Title: Tbh, Tyramine beta-hydroxylase, Drosophila melanogaster

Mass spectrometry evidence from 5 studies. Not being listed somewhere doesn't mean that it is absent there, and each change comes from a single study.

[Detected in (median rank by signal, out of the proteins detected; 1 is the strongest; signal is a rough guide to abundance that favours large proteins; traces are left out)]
  head	rank 2000 of 5300 (3 studies, 1800 to 2700)

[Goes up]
  salm knockdown vs wild type — indirect flight muscles of adult Drosophila melanogaster — 2.3× (n=2)
  Lsp2 knockdown vs control — Drosophila melanogaster prepupae — 2.8× (n=6)